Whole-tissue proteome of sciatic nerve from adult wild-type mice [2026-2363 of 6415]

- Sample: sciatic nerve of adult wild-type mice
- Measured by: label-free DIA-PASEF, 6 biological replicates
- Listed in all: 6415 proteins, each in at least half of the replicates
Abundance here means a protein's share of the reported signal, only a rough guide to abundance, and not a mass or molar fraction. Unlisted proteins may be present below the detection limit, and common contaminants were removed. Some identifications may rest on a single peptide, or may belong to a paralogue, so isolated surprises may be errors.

rank,gene,protein,abundance (ppm),seen in
2026,Tmsb4x,Thymosin beta-4,63,6/6
2027,Actl6a,Actin-like protein 6A,63,6/6
2028,Pcyox1l,Prenylcysteine oxidase 1-like,63,6/6
2029,Scrn2,Secernin-2,63,6/6
2030,Serhl,Serine hydrolase-like protein,63,6/6
2031,Ptgr1,Prostaglandin reductase 1,63,6/6
2032,Akt3,RAC-gamma serine/threonine-protein kinase,63,6/6
2033,Tom1,Target of Myb1 membrane trafficking protein,63,6/6
2034,Stom,Stomatin,63,6/6
2035,Cul2,Cullin-2,63,6/6
2036,Smyd1,Histone-lysine N-methyltransferase Smyd1,63,6/6
2037,Ano6,Anoctamin-6,63,6/6
2038,Chmp1a,Charged multivesicular body protein 1a,63,6/6
2039,Isyna1,Inositol-3-phosphate synthase 1,63,6/6
2040,Mesd,LRP chaperone MESD,63,6/6
2041,Vwa8,von Willebrand factor A domain-containing protein 8,63,6/6
2042,Lonp1,"Lon protease homolog, mitochondrial",63,6/6
2043,Snf8,Vacuolar-sorting protein SNF8,62,6/6
2044,Pfdn2,Prefoldin subunit 2,62,6/6
2045,Gnal,Guanine nucleotide-binding protein G(olf) subunit alpha,62,6/6
2046,Ormdl3,ORM1-like protein 3,62,6/6
2047,Ube2v2,Ubiquitin-conjugating enzyme E2 variant 2,62,6/6
2048,Mettl26,Methyltransferase-like 26,62,6/6
2049,Hint2,Adenosine 5'-monophosphoramidase HINT2,62,6/6
2050,Prkab2,5'-AMP-activated protein kinase subunit beta-2,62,6/6
2051,Ndufa6,NADH dehydrogenase [ubiquinone] 1 alpha subcomplex subunit 6,62,6/6
2052,Lin7b,Protein lin-7 homolog B,62,6/6
2053,Ube2d3,Ubiquitin-conjugating enzyme E2 D3,62,6/6
2054,Vps4a,Vacuolar protein sorting-associated protein 4A,62,6/6
2055,Uap1,UDP-N-acetylhexosamine pyrophosphorylase,62,6/6
2056,Nck1,SH2/SH3 adapter protein Nck1,62,6/6
2057,Golga5,Golgin subfamily A member 5,62,6/6
2058,Fbln2,Fibulin-2,62,6/6
2059,Aatk,Serine/threonine-protein kinase LMTK1,62,6/6
2060,Vwf,von Willebrand factor,62,6/6
2061,Niban1,Protein Niban 1,62,6/6
2062,Eif3b,Eukaryotic translation initiation factor 3 subunit B,62,6/6
2063,Uckl1,Uridine-cytidine kinase-like 1,62,6/6
2064,Matn2,Matrilin-2,62,6/6
2065,Ube2r2,Ubiquitin-conjugating enzyme E2 R2,62,6/6
2066,Magt1,Dolichyl-diphosphooligosaccharide--protein glycosyltransferase subunit MAGT1,61,6/6
2067,Rab32,Ras-related protein Rab-32,61,6/6
2068,Ica,,61,6/6
2069,Epb41l1,Band 4.1-like protein 1,61,6/6
2070,Serinc5,Serine incorporator 5,61,6/6
2071,H2bu1,,61,6/6
2072,Itih3,Inter-alpha-trypsin inhibitor heavy chain H3,61,6/6
2073,Dbt,"Lipoamide acyltransferase component of branched-chain alpha-keto acid dehydrogenase complex, mitochondrial",61,6/6
2074,Psmd7,26S proteasome non-ATPase regulatory subunit 7,61,6/6
2075,Bag1,BAG family molecular chaperone regulator 1,61,6/6
2076,Chchd6,MICOS complex subunit Mic25,61,6/6
2077,Sec14l2,SEC14-like protein 2,61,6/6
2078,Set,Protein SET,61,6/6
2079,Cul1,Cullin-1,61,6/6
2080,Ap1g1,AP-1 complex subunit gamma-1,61,6/6
2081,Matr3,Matrin-3,61,6/6
2082,Jchain,Immunoglobulin J chain,61,6/6
2083,Calb1,Calbindin,61,6/6
2084,Trim2,Tripartite motif-containing protein 2,61,6/6
2085,Lancl2,LanC-like protein 2,61,6/6
2086,Atp8a1,Phospholipid-transporting ATPase IA,61,6/6
2087,Phka1,"Phosphorylase b kinase regulatory subunit alpha, skeletal muscle isoform",61,6/6
2088,Lrrc47,Leucine-rich repeat-containing protein 47,61,6/6
2089,Gmds,"GDP-mannose 4,6 dehydratase",61,6/6
2090,Golga2,Golgin subfamily A member 2,61,6/6
2091,Ppm1e,Protein phosphatase 1E,61,6/6
2092,Eipr1,EARP and GARP complex-interacting protein 1,60,6/6
2093,Itpka,Inositol-trisphosphate 3-kinase A,60,4/6
2094,Myl9,Myosin regulatory light polypeptide 9,60,6/6
2095,Klkb1,Plasma kallikrein,60,6/6
2096,Pacsin3,Protein kinase C and casein kinase II substrate protein 3,60,6/6
2097,Alkbh7,"Alpha-ketoglutarate-dependent dioxygenase alkB homolog 7, mitochondrial",60,6/6
2098,Lgals9,Galectin-9,60,6/6
2099,Itgb3,Integrin beta-3,60,6/6
2100,Myg1,MYG1 exonuclease,60,6/6
2101,Iscu,Iron-sulfur cluster assembly enzyme ISCU,60,6/6
2102,Puf60,Poly(U)-binding-splicing factor PUF60,60,6/6
2103,Sspn,Sarcospan,60,6/6
2104,Anp32e,Acidic leucine-rich nuclear phosphoprotein 32 family member E,60,6/6
2105,Coro1c,Coronin-1C,60,6/6
2106,Acad9,"Complex I assembly factor ACAD9, mitochondrial",60,6/6
2107,Nrbp2,Nuclear receptor-binding protein 2,60,6/6
2108,Lars1,"Leucine--tRNA ligase, cytoplasmic",59,6/6
2109,Gnpda2,Glucosamine-6-phosphate deaminase 2,59,6/6
2110,Relch,RAB11-binding protein RELCH,59,6/6
2111,Copb1,Coatomer subunit beta,59,6/6
2112,Mogs,Mannosyl-oligosaccharide glucosidase,59,6/6
2113,Ide,Insulin-degrading enzyme,59,6/6
2114,Arhgef7,Rho guanine nucleotide exchange factor 7,59,6/6
2115,Ssbp1,"Single-stranded DNA-binding protein, mitochondrial",59,6/6
2116,Timm50,Mitochondrial import inner membrane translocase subunit TIM50,59,6/6
2117,Ddx39b,Spliceosome RNA helicase Ddx39b,59,6/6
2118,Tpsb2,Tryptase beta-2,59,6/6
2119,Procr,Endothelial protein C receptor,59,5/6
2120,Pds5b,Sister chromatid cohesion protein PDS5 homolog B,59,6/6
2121,Podn,Podocan,59,6/6
2122,Rabl6,Rab-like protein 6,59,6/6
2123,Kif13a,Kinesin-like protein KIF13A,59,6/6
2124,Tars1,"Threonine--tRNA ligase 1, cytoplasmic",59,6/6
2125,Tmsb10,Thymosin beta-10,59,5/6
2126,Igfbp5,Insulin-like growth factor-binding protein 5,59,6/6
2127,U2af1,Splicing factor U2AF 35 kDa subunit,59,6/6
2128,Aimp1,Aminoacyl tRNA synthase complex-interacting multifunctional protein 1,59,6/6
2129,Rragc,Ras-related GTP-binding protein C,59,6/6
2130,Prune2,Protein prune homolog 2,59,6/6
2131,Kif3a,Kinesin-like protein KIF3A,58,6/6
2132,Plcb1,"1-phosphatidylinositol 4,5-bisphosphate phosphodiesterase beta-1",58,6/6
2133,Carhsp1,Calcium-regulated heat stable protein 1,58,6/6
2134,Exoc4,Exocyst complex component 4,58,6/6
2135,Rhoc,Rho-related GTP-binding protein RhoC,58,5/6
2136,Magoh/Magohb,Protein mago nashi homolog,58,6/6
2137,C8b,Complement component C8 beta chain,58,6/6
2138,Nebl,,58,6/6
2139,Rpap1,RNA polymerase II-associated protein 1,58,6/6
2140,Rab33b,Ras-related protein Rab-33B,58,6/6
2141,Pip4k2b,Phosphatidylinositol 5-phosphate 4-kinase type-2 beta,58,6/6
2142,Dync1i1,Cytoplasmic dynein 1 intermediate chain 1,58,6/6
2143,Atl1,Atlastin-1,58,6/6
2144,Ube2f,NEDD8-conjugating enzyme UBE2F,58,6/6
2145,Ncald,Neurocalcin-delta,58,6/6
2146,Ric8a,Chaperone Ric-8A,58,6/6
2147,Ppp2r5e,Serine/threonine-protein phosphatase 2A 56 kDa regulatory subunit epsilon isoform,58,6/6
2148,Srprb,Signal recognition particle receptor subunit beta,58,6/6
2149,Otud7b,OTU domain-containing protein 7B,58,6/6
2150,Hnrnph2,Heterogeneous nuclear ribonucleoprotein H2,58,6/6
2151,Slc25a10,Mitochondrial dicarboxylate carrier,58,6/6
2152,Pef1,Peflin,58,6/6
2153,Epha2,Ephrin type-A receptor 2,57,6/6
2154,Mtx1,Metaxin-1,57,6/6
2155,Top1,DNA topoisomerase 1,57,6/6
2156,Slc25a24,Mitochondrial adenyl nucleotide antiporter SLC25A24,57,6/6
2157,Cds2,Phosphatidate cytidylyltransferase 2,57,6/6
2158,Col16a1,Collagen alpha-1(XVI) chain,57,4/6
2159,Arpc5l,Actin-related protein 2/3 complex subunit 5-like protein,57,6/6
2160,Alcam,CD166 antigen,57,6/6
2161,Nedd8,Ubiquitin-like protein NEDD8,57,6/6
2162,Nipsnap3b,Protein NipSnap homolog 3B,57,6/6
2163,Ephx2,Bifunctional epoxide hydrolase 2,57,6/6
2164,Sf3b3,Splicing factor 3B subunit 3,57,6/6
2165,Psmd6,26S proteasome non-ATPase regulatory subunit 6,57,6/6
2166,Safb,Scaffold attachment factor B1,57,6/6
2167,Erc1,ELKS/Rab6-interacting/CAST family member 1,57,6/6
2168,Prxl2b,Prostamide/prostaglandin F synthase,57,6/6
2169,Ccdc6,Coiled-coil domain-containing protein 6,57,6/6
2170,Cpped1,Serine/threonine-protein phosphatase CPPED1,57,6/6
2171,Pex19,Peroxisomal biogenesis factor 19,57,6/6
2172,Npepl1,Probable aminopeptidase NPEPL1,57,6/6
2173,Eml6,Echinoderm microtubule-associated protein-like 6,57,5/6
2174,Ipo9,Importin-9,57,6/6
2175,Kifbp,KIF-binding protein,57,6/6
2176,Uqcrh,"Cytochrome b-c1 complex subunit 6, mitochondrial",57,6/6
2177,Myadm,Myeloid-associated differentiation marker,57,6/6
2178,Pacs2,Phosphofurin acidic cluster sorting protein 2,57,6/6
2179,Macf1,,57,6/6
2180,Arhgef6/Arhgef7,Rho guanine nucleotide exchange factor 6,57,6/6
2181,Fxyd2,Sodium/potassium-transporting ATPase subunit gamma,56,6/6
2182,Mturn,Maturin,56,6/6
2183,Farsa,Phenylalanine--tRNA ligase alpha subunit,56,6/6
2184,Magi3,"Membrane-associated guanylate kinase, WW and PDZ domain-containing protein 3",56,6/6
2185,Tmod4,Tropomodulin-4,56,5/6
2186,Nmt1,Glycylpeptide N-tetradecanoyltransferase 1,56,6/6
2187,Ppp1r18,Phostensin,56,6/6
2188,Pcp4l1,Purkinje cell protein 4-like protein 1,56,6/6
2189,Atp6v0a1,V-type proton ATPase 116 kDa subunit a 1,56,6/6
2190,Casq2,Calsequestrin-2,56,6/6
2191,Msra,Mitochondrial peptide methionine sulfoxide reductase,56,6/6
2192,Mvk,Mevalonate kinase,56,6/6
2193,Kifap3,Kinesin-associated protein 3,56,6/6
2194,Nudcd2,NudC domain-containing protein 2,56,6/6
2195,Agt,Angiotensinogen,56,6/6
2196,Me2,"NAD-dependent malic enzyme, mitochondrial",56,6/6
2197,Tsr2,Pre-rRNA-processing protein TSR2 homolog,56,6/6
2198,Eif3h,Eukaryotic translation initiation factor 3 subunit H,56,6/6
2199,Pgm2,Phosphopentomutase,56,6/6
2200,Nudt9,"ADP-ribose pyrophosphatase, mitochondrial",56,6/6
2201,R3hcc1l,Coiled-coil domain-containing protein R3HCC1L,56,5/6
2202,Pex5l,PEX5-related protein,56,6/6
2203,Lsm2,U6 snRNA-associated Sm-like protein LSm2,56,6/6
2204,Hmgb2,High mobility group protein B2,56,6/6
2205,Vps25,Vacuolar protein-sorting-associated protein 25,56,6/6
2206,Gdap1,Ganglioside-induced differentiation-associated protein 1,56,6/6
2207,Cd2ap,CD2-associated protein,56,6/6
2208,Dysf,Dysferlin,56,6/6
2209,Hook3,Protein Hook homolog 3,56,6/6
2210,Ccdc25,Coiled-coil domain-containing protein 25,55,6/6
2211,Smap2,Stromal membrane-associated protein 2,55,6/6
2212,Rp1,Oxygen-regulated protein 1,55,5/6
2213,Smtn,Smoothelin,55,6/6
2214,Tpd52,Tumor protein D52,55,6/6
2215,Nisch,Nischarin,55,6/6
2216,Cygb,Cytoglobin,55,6/6
2217,Plekha7,Pleckstrin homology domain-containing family A member 7,55,6/6
2218,Ctsh,Pro-cathepsin H,55,6/6
2219,Synpo2,Synaptopodin-2,55,6/6
2220,Dhfr,Dihydrofolate reductase,55,6/6
2221,Etf1,Eukaryotic peptide chain release factor subunit 1,55,6/6
2222,Cbx1,Chromobox protein homolog 1,55,6/6
2223,Sfrp5,Secreted frizzled-related protein 5,55,6/6
2224,Rabgap1,Rab GTPase-activating protein 1,55,6/6
2225,Mpst,3-mercaptopyruvate sulfurtransferase,55,6/6
2226,Hspb6,Heat shock protein beta-6,55,6/6
2227,Dock9,Dedicator of cytokinesis protein 9,55,6/6
2228,Apool,MICOS complex subunit Mic27,55,6/6
2229,Syn2,Synapsin-2,54,6/6
2230,Efnb1,Ephrin-B1,54,6/6
2231,MINDY3,,54,6/6
2232,Hnrnpul1,Heterogeneous nuclear ribonucleoprotein U-like protein 1,54,6/6
2233,Acrbp,Acrosin-binding protein,54,6/6
2234,Fis1,Mitochondrial fission 1 protein,54,6/6
2235,Emd,Emerin,54,6/6
2236,Alox5ap,Arachidonate 5-lipoxygenase-activating protein,54,6/6
2237,Fkbp8,Peptidyl-prolyl cis-trans isomerase FKBP8,54,6/6
2238,Bag5,BAG family molecular chaperone regulator 5,54,6/6
2239,Cers2,Ceramide synthase 2,54,6/6
2240,Lgmn,Legumain,54,6/6
2241,Timm44,Mitochondrial import inner membrane translocase subunit TIM44,54,6/6
2242,Cryz,Quinone oxidoreductase,54,6/6
2243,Sorcs1,VPS10 domain-containing receptor SorCS1,54,6/6
2244,Vps28,Vacuolar protein sorting-associated protein 28 homolog,54,6/6
2245,Pycr3,Pyrroline-5-carboxylate reductase 3,54,6/6
2246,Arhgef17,Rho guanine nucleotide exchange factor 17,54,6/6
2247,Fau,Ubiquitin-like FUBI-ribosomal protein eS30 fusion protein,54,6/6
2248,Pygl,"Glycogen phosphorylase, liver form",54,6/6
2249,Rbm3,RNA-binding protein 3,54,6/6
2250,Adck1,AarF domain-containing protein kinase 1,54,5/6
2251,Camk1/Camk1d,Calcium/calmodulin-dependent protein kinase type 1,54,6/6
2252,M6pr,Cation-dependent mannose-6-phosphate receptor,54,6/6
2253,Nexn,Nexilin,54,6/6
2254,Epn2,Epsin-2,54,6/6
2255,Arhgef10,Rho guanine nucleotide exchange factor 10,54,6/6
2256,Diaph1,Protein diaphanous homolog 1,54,6/6
2257,Eps15l1,Epidermal growth factor receptor substrate 15-like 1,54,6/6
2258,Sarnp,SAP domain-containing ribonucleoprotein,53,6/6
2259,Septin6,Septin-6,53,6/6
2260,Col4a3,Collagen alpha-3(IV) chain,53,5/6
2261,Xpo7,Exportin-7,53,6/6
2262,Micos13,MICOS complex subunit MIC13,53,6/6
2263,G3bp1,Ras GTPase-activating protein-binding protein 1,53,6/6
2264,Dcaf7,DDB1- and CUL4-associated factor 7,53,6/6
2265,H6pd,GDH/6PGL endoplasmic bifunctional protein,53,6/6
2266,Sun2,SUN domain-containing protein 2,53,6/6
2267,Eif3d,Eukaryotic translation initiation factor 3 subunit D,53,6/6
2268,Rmdn1,Regulator of microtubule dynamics protein 1,53,6/6
2269,Ctss,Cathepsin S,53,6/6
2270,Otud6b,Deubiquitinase OTUD6B,53,6/6
2271,Apobec2,C->U-editing enzyme APOBEC-2,53,6/6
2272,Ablim2,Actin-binding LIM protein 2,53,6/6
2273,Wnt2b,Protein Wnt-2b,53,6/6
2274,Cyfip2,Cytoplasmic FMR1-interacting protein 2,53,6/6
2275,Rai14,Ankycorbin,53,6/6
2276,Rabep1,Rab GTPase-binding effector protein 1,53,6/6
2277,Tppp,Tubulin polymerization-promoting protein,53,6/6
2278,Gstt3,Glutathione S-transferase theta-3,53,6/6
2279,Dnajb2/Dnajb6,DnaJ homolog subfamily B member 2,53,6/6
2280,Ndufb5,"NADH dehydrogenase [ubiquinone] 1 beta subcomplex subunit 5, mitochondrial",53,6/6
2281,Kcna2,Potassium voltage-gated channel subfamily A member 2,53,6/6
2282,Farsb,Phenylalanine--tRNA ligase beta subunit,53,6/6
2283,Agfg1,Arf-GAP domain and FG repeat-containing protein 1,53,6/6
2284,Lvrn,Aminopeptidase Q,53,6/6
2285,Pck2,"Phosphoenolpyruvate carboxykinase [GTP], mitochondrial",53,6/6
2286,Cul4a/Cul4b,Cullin-4A,53,6/6
2287,Uqcrb,Cytochrome b-c1 complex subunit 7,53,6/6
2288,Tspan8,Tetraspanin-8,53,6/6
2289,Ndufb2,"NADH dehydrogenase [ubiquinone] 1 beta subcomplex subunit 2, mitochondrial",53,6/6
2290,Pdxdc1,Pyridoxal-dependent decarboxylase domain-containing protein 1,53,6/6
2291,Ptpre,Receptor-type tyrosine-protein phosphatase epsilon,52,6/6
2292,Ermp1,Endoplasmic reticulum metallopeptidase 1,52,6/6
2293,Clcn2,Chloride channel protein 2,52,6/6
2294,Adi1,Acireductone dioxygenase,52,6/6
2295,Sult4a1,Sulfotransferase 4A1,52,6/6
2296,Tor1aip1,Torsin-1A-interacting protein 1,52,6/6
2297,Pip5k1c,Phosphatidylinositol 4-phosphate 5-kinase type-1 gamma,52,6/6
2298,App,Amyloid-beta precursor protein,52,6/6
2299,Bub3,Mitotic checkpoint protein BUB3,52,6/6
2300,Smc3,Structural maintenance of chromosomes protein 3,52,6/6
2301,Fdx1,"Adrenodoxin, mitochondrial",52,6/6
2302,Plekho2,Pleckstrin homology domain-containing family O member 2,52,6/6
2303,Nup98,Nuclear pore complex protein Nup98-Nup96,52,6/6
2304,Nagk,N-acetyl-D-glucosamine kinase,52,6/6
2305,Atp5mj,"ATP synthase F(0) complex subunit j, mitochondrial",52,3/6
2306,Fubp1,Far upstream element-binding protein 1,52,6/6
2307,Svep1,"Sushi, von Willebrand factor type A, EGF and pentraxin domain-containing protein 1",52,6/6
2308,Pnpo,Pyridoxine-5'-phosphate oxidase,52,6/6
2309,Pip4k2c,Phosphatidylinositol 5-phosphate 4-kinase type-2 gamma,52,6/6
2310,Ap3s1,AP-3 complex subunit sigma-1,52,6/6
2311,Cpt1a,"Carnitine O-palmitoyltransferase 1, liver isoform",52,6/6
2312,Chdh,"Choline dehydrogenase, mitochondrial",52,6/6
2313,Sbf1,Myotubularin-related protein 5,52,6/6
2314,Ndufa5,NADH dehydrogenase [ubiquinone] 1 alpha subcomplex subunit 5,52,6/6
2315,Dock7,Dedicator of cytokinesis protein 7,52,6/6
2316,Dmxl2,DmX-like protein 2,52,6/6
2317,Snrnp200,U5 small nuclear ribonucleoprotein 200 kDa helicase,52,6/6
2318,Tmem30a,Cell cycle control protein 50A,52,6/6
2319,Ecpas,Proteasome adapter and scaffold protein ECM29,52,6/6
2320,Ier5,Immediate early response gene 5 protein,51,4/6
2321,Rnf14,E3 ubiquitin-protein ligase RNF14,51,6/6
2322,Trim72,Tripartite motif-containing protein 72,51,6/6
2323,H2-Q10,"H-2 class I histocompatibility antigen, Q10 alpha chain",51,6/6
2324,Eif3i,Eukaryotic translation initiation factor 3 subunit I,51,6/6
2325,Camsap2,Calmodulin-regulated spectrin-associated protein 2,51,6/6
2326,Rab4b,Ras-related protein Rab-4B,51,6/6
2327,Plekhm2,Pleckstrin homology domain-containing family M member 2,51,6/6
2328,Marcksl1,MARCKS-related protein,51,6/6
2329,Bcl2l13,Bcl-2-like protein 13,51,6/6
2330,Exoc1,Exocyst complex component 1,51,6/6
2331,Agpat3,1-acyl-sn-glycerol-3-phosphate acyltransferase gamma,51,6/6
2332,Rraga/Rragb,Ras-related GTP-binding protein A,51,6/6
2333,Dek,Protein DEK,51,6/6
2334,Lmcd1,LIM and cysteine-rich domains protein 1,51,6/6
2335,Acox1,Peroxisomal acyl-coenzyme A oxidase 1,51,6/6
2336,Agap3,"Arf-GAP with GTPase, ANK repeat and PH domain-containing protein 3",51,6/6
2337,Emilin2,EMILIN-2,51,6/6
2338,Ubxn6,UBX domain-containing protein 6,51,6/6
2339,Tpr,Nucleoprotein TPR,51,6/6
2340,Mecr,"Enoyl-[acyl-carrier-protein] reductase, mitochondrial",51,6/6
2341,Coasy,Bifunctional coenzyme A synthase,51,6/6
2342,Mtmr9,Myotubularin-related protein 9,51,6/6
2343,Plcd3,"1-phosphatidylinositol 4,5-bisphosphate phosphodiesterase delta-3",51,6/6
2344,Ppil1,Peptidyl-prolyl cis-trans isomerase-like 1,51,6/6
2345,C4bpa,C4b-binding protein,51,6/6
2346,Ryr1,Ryanodine receptor 1,50,5/6
2347,Sh3glb1/Sh3glb2,Endophilin-B1,50,6/6
2348,Armc6,Armadillo repeat-containing protein 6,50,6/6
2349,Rgs6,Regulator of G-protein signaling 6,50,6/6
2350,Ttl,Tubulin--tyrosine ligase,50,6/6
2351,Psap,Prosaposin,50,6/6
2352,Rab8a,Ras-related protein Rab-8A,50,6/6
2353,Ctbs,Di-N-acetylchitobiase,50,6/6
2354,Cryzl2,Quinone oxidoreductase-like protein 2,50,6/6
2355,Ppp3cb,Serine/threonine-protein phosphatase 2B catalytic subunit beta isoform,50,6/6
2356,Eif2a,Eukaryotic translation initiation factor 2A,50,6/6
2357,Lsm4,U6 snRNA-associated Sm-like protein LSm4,50,6/6
2358,Atp5mk,"ATP synthase F(0) complex subunit k, mitochondrial",50,6/6
2359,Dynlt3,Dynein light chain Tctex-type 3,50,6/6
2360,Dnajb11,DnaJ homolog subfamily B member 11,50,6/6
2361,Pfas,Phosphoribosylformylglycinamidine synthase,50,6/6
2362,Fahd2,,50,6/6
2363,Grpel1,"GrpE protein homolog 1, mitochondrial",50,6/6